**Adenylyl cyclase-associated protein (Cap1), Cricetulus griseus**

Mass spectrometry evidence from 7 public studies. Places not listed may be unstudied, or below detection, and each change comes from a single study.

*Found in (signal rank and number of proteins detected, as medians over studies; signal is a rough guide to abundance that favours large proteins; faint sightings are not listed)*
CHO cells  #100 of 1100 (1 study)
CHO-K1 cells  #180 of 3000 (5 studies, 54 to 440)
CHO-K1GS cells  #500 of 4700 (1 study)

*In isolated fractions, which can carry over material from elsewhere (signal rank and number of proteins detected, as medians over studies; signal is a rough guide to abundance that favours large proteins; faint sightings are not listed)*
CHO cells, culture medium  #220 of 1400 (1 study)